## Ndor1 (NADPH-dependent diflavin oxidoreductase 1) in Rattus norvegicus

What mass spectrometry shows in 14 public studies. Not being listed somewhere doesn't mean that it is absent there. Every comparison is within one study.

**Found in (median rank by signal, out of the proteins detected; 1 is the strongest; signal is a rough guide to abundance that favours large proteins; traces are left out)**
- PC12 cells  no. 1400 of 3900 (1 study)
- prostate  no. 2100 of 3900 (1 study)
- testis  no. 2900 of 5600 (1 study)
- spermatids  no. 2600 of 4200 (1 study)
- spermatocytes  no. 2700 of 4300 (1 study)
- kidney  no. 3900 of 7300 (3 studies, 3100 to 4200)
- nucleus accumbens  no. 3700 of 5900 (2 studies, 2700 to 4700)
- cultured neuronal cells  no. 3800 of 6300 (1 study)
- NR8383 cells  no. 3900 of 6000 (1 study)
- hippocampus  no. 5500 of 8900 (2 studies, 5000 to 6000)
- INS-1E cells  no. 6500 of 10000 (1 study)

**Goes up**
- 3 days of differentiation vs undifferentiated myoblasts, in membrane-enriched fraction of rat L6 myoblast cell line differentiated into myotubes: 1.4× (n=3)
- 7-day myotubes vs undifferentiated myoblasts, in membrane-enriched fraction of rat L6 myoblast cell line differentiated into myotubes: 1.4× (n=3)

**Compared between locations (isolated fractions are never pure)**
- cytoplasm vs total lysate, in Rattus norvegicus INS-1E cells: 2.5× higher (n=3)